Title: Plasmodium falciparum PF3D7_0936800 (Plasmodium RESA N-terminal domain-containing protein)

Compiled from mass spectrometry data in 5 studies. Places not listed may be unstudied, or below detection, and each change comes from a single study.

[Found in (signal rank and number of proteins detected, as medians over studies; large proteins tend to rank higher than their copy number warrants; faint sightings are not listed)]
asexual blood stage (Plasmodium falciparum with Homo sapiens); no. 85 of 5900 (1 study)
cultured cells; no. 450 of 3800 (2 studies, 67 to 840)
cultured cells (Plasmodium falciparum with Homo sapiens); no. 440 of 2500 (1 study)
gametocytes; no. 720 of 4300 (1 study)

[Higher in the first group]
Plasmodium falciparum parasites in cultured human red blood cells, whole cell lysate | GID2 knockout vs wild type | 1.7x (n=5)

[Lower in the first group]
Plasmodium falciparum gametocytes in cultured human red blood cells | GD1 knockout vs wild type, day 5 | 1.8x (n=5)

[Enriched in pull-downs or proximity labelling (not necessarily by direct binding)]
probe pull-downs from saponin-freed Plasmodium falciparum 3D7 blood-stage parasites | probe 1590 pull-down vs DMSO control | quantified only in probe 1590 (n=3)